# Rattus norvegicus Gstm3, Glutathione S-transferase

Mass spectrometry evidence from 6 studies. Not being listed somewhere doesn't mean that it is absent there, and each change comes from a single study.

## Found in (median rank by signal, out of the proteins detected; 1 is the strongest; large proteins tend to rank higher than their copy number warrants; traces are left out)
* Sertoli cells [#68 of 4400 (1 study)]
* spermatocytes [#250 of 4300 (1 study)]
* bone marrow mesenchymal stromal cells [#670 of 7300 (1 study)]
* cerebellum molecular layer [#680 of 5100 (1 study)]
* spermatids [#700 of 4200 (1 study)]
* cerebellar white matter [#840 of 4900 (1 study)]
* R28 cells [#920 of 4200 (1 study)]
* neurointermediate lobe of pituitary [#4300 of 7800 (1 study)]

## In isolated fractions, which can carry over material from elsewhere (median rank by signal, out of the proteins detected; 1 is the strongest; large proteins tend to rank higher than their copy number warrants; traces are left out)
* liver, microsomes [#1400 of 5400 (1 study)]

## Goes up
* amphetamine (4 mg/kg daily, 10 days) vs saline control, in liver microsomal fraction of adult male Wistar rats: 4-fold (n=3)